# Glycine max LOC100306353 Oleosin [C6SZ13]

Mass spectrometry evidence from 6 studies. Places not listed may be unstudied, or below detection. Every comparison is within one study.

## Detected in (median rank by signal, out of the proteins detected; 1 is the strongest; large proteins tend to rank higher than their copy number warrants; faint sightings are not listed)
- tofu	rank 32 of 1300 (1 study)
- alternative protein food	rank 70 of 4300 (1 study)
- seed	rank 51 of 1800 (2 studies, 39 to 63)
- tempeh (microbial community with Glycine max)	rank 41 of 1100 (1 study)
- soy milk	rank 31 of 160 (1 study)
- radicle	rank 630 of 3100 (1 study)

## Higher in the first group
- 50 mM CaCl2 vs water, in radicles of germinating soybean seeds: 2.6-fold (n=3)